Mus musculus Sema3c (Semaphorin-3C) [Q62181]

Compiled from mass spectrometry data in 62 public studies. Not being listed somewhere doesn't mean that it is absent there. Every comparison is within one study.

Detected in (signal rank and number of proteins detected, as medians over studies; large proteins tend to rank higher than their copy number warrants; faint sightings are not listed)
• lung fibroblasts — rank 680 of 7100 (1 study)
• podocytes — rank 780 of 7400 (1 study)
• pulmonary artery smooth muscle cells — rank 840 of 2200 (1 study)
• tear fluid — rank 790 of 1300 (2 studies, 690 to 890)
• GT1-7 cells — rank 1500 of 3700 (1 study)
• kidney medullary cells — rank 1600 of 4200 (1 study)
• lung tumor-derived cells — rank 1100 of 1800 (1 study)
• primary neurons — rank 2600 of 9200 (1 study)
• cerebrospinal fluid — rank 1200 of 1900 (3 studies, 1100 to 1400)
• cortical neurons — rank 2300 of 6600 (2 studies, 1700 to 2900)
• hepatoma cells — rank 2600 of 8600 (1 study)
• skeletal muscle — rank 2100 of 4600 (5 studies, 1400 to 5800)
• saliva — rank 1600 of 2700 (1 study)
• tibialis anterior muscle — rank 1800 of 3000 (1 study)
• quadriceps muscle — rank 2200 of 4700 (2 studies, 1700 to 2800)
• gastrocnemius muscle — rank 2100 of 4100 (3 studies, 860 to 2700)
• tenocytes — rank 2900 of 6200 (1 study)
• LM3 cells — rank 2900 of 5800 (1 study)
• mIMCD3 cells — rank 2900 of 5500 (1 study)
• pancreas — rank 3600 of 7900 (1 study)
• nucleus pulposus — rank 2800 of 4300 (1 study)
• lung — rank 3600 of 6800 (10 studies, middle half 2800 to 3900)
• MEF cells — rank 3200 of 5100 (1 study)
• pancreatic cancer cells — rank 3900 of 7100 (1 study)
• calvarial osteoblasts — rank 3400 of 4800 (1 study)
• small cell lung cancer cells — rank 3800 of 5700 (1 study)
• MIN6 cells — rank 4600 of 8300 (1 study)
• mammary xenograft tumor (Homo sapiens with Mus musculus) — rank 4800 of 8300 (1 study)
• thoracic aorta — rank 4800 of 7900 (1 study)
• NIH-3T3 cells — rank 4700 of 6800 (1 study)
• embryonic fibroblasts — rank 5200 of 7900 (2 studies, 4400 to 6000)

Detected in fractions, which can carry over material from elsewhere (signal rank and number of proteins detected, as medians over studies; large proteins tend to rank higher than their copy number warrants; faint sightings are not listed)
• pancreatic ductal adenocarcinoma cells, integrin adhesion complexes — rank 19 of 420 (1 study)
• dermal fibroblasts, extracellular matrix — rank 44 of 250 (1 study)
• keratinocytes, culture medium — rank 81 of 330 (1 study)
• prostate organoids, culture medium — rank 82 of 310 (1 study)
• HCA1 hepatocellular carcinoma cells, extracellular vesicles — rank 120 of 560 (1 study)
• 8661 pancreatic cancer cells, culture medium — rank 280 of 2600 (1 study)
• primary neurons, culture medium — rank 130 of 470 (1 study)
• pancreatic cancer cells, culture medium — rank 360 of 2800 (1 study)
• brain endothelial cells, culture medium — rank 420 of 2000 (1 study)
• 9091 pancreatic cancer cells, culture medium — rank 640 of 2700 (1 study)

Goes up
• pexidartinib (PLX3397) microglia depletion vs untreated control, in cerebrospinal fluid of 3-month-old C57BL/6J mice: 3.1x (n=9)
• wild-type C. rodentium-attached cells (6 dpi) vs uninfected, in EpCAM+ colonic epithelial cells sorted from distal colon of C57BL/6 mice: 1.4x (n=3)
• CRM12 C. rodentium-attached cells (6 dpi) vs uninfected, in EpCAM+ colonic epithelial cells sorted from distal colon of C57BL/6 mice: 1.5x (n=3)
• Ctu1 knockout vs control, both with 50 nM rapamycin, in mouse EPP2 pancreatic cancer cells with doxycycline-induced Cas9: 3.3x (n=5)
• Elp3 knockout vs control, both with 50 nM rapamycin, in mouse EPP2 pancreatic cancer cells with doxycycline-induced Cas9: 3.6x (n=5)
• 50 nM rapamycin (40 h) vs DMSO in Ctu1 knockout cells, in mouse EPP2 pancreatic cancer cells with doxycycline-induced Cas9: 1.6x (n=5)
• 50 nM rapamycin (40 h) vs DMSO in Elp3 knockout cells, in mouse EPP2 pancreatic cancer cells with doxycycline-induced Cas9: 2.1x (n=5)
• ischemia-reperfusion injury vs sham, both on control diet, in kidney of male mice: 4.1x (n=3)
• ischemia-reperfusion injury vs sham, both on methionine-deprived diet, in kidney of male mice: 3.5x (n=3)
• osmotic stress (sucrose 450 mosm/L, 24 h) vs control medium, both mock transfected, in mouse embryonic fibroblast (MEF) cells: 3.2x (n=5)
• osmotic stress (sucrose 450 mosm/L, 24 h) vs control medium, both Bpgm knockdown, in mouse embryonic fibroblast (MEF) cells: 3.7x (n=5)
• increased flexion loading (Ca3-6) vs normal loading (Ca6-9), in wild-type mice, in nucleus pulposus tissue from caudal intervertebral discs of mice: 4.8x (n=4)
• cerulein-induced acute pancreatitis vs sham, in pancreas of mice: 2.2x (n=6)

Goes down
• trametinib plus nintedanib (3 days) vs untreated, in secreted proteins in concentrated culture supernatant of mouse 9091 pancreatic cancer cells: 4.5x (n=3)
• trametinib plus nintedanib (7 days) vs untreated, in secreted proteins in concentrated culture supernatant of mouse 9091 pancreatic cancer cells: 5.2x (n=3)
• methionine-deprived diet vs control diet, both after ischemia-reperfusion injury, in kidney of male mice: 1.8x (n=3)
• ethanol vs untreated, in wild-type cells, in mouse kidney medullary (KM) cells: 6.2x (n=3)
• ethanol vs untreated, in Bbs4 knockout cells, in mouse kidney medullary (KM) cells: quantified only in Bbs4 KO untreated (n=3)
• Tmed6 knockdown vs control, in mouse MIN6 pancreatic beta-cells: 1.7x (n=4)
• Erk1 R84S vs wild-type Erk1, day 3, in NIH3T3 mouse fibroblast stable clones expressing human Erk1: 2.8x (n=3)
• Erk1 R84H vs wild-type Erk1, day 3, in NIH3T3 mouse fibroblast stable clones expressing human Erk1: 5.1x (n=3)
• voluntary wheel running vs sedentary, female mice at ZT16, in quadriceps muscle of young mice: 1.5x (n=3)

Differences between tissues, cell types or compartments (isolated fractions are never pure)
• lung vs liver, ZT7, in Mus musculus nuclear extract: quantified only in Lung ZT7 (n=3)
• lung vs liver, ZT10, in Mus musculus nuclear extract: quantified only in Lung ZT10 (n=3)